Prl8a2 (Decidual PRL-related protein) in Mus musculus [O54832]

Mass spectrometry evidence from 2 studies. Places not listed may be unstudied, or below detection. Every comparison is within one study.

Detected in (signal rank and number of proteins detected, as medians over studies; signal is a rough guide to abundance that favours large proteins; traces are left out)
posterior presomitic mesoderm | rank 2000 of 7400 (1 study)
anterior presomitic mesoderm | rank 3500 of 7500 (1 study)
somites | rank 3800 of 7500 (1 study)

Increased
medium conditioned for 24 h by gonadal white adipose tissue adipocytes from high-fat-diet-fed mice; medium from Atg7 knockout adipocytes vs medium from wild type adipocytes, both on high-fat diet: 1.6-fold (n=4)